== TMEM70, Transmembrane protein 70 in Macaca fascicularis ==

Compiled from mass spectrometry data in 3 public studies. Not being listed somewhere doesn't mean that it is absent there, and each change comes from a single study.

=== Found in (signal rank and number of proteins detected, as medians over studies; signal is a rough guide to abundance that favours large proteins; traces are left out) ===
* sperm: no. 980 of 1500 (1 study)
* liver: no. 2700 of 4300 (1 study)

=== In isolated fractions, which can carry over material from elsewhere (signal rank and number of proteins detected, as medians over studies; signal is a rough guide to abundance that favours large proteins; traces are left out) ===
* cerebral cortex, synaptosomes: no. 1100 of 7900 (1 study)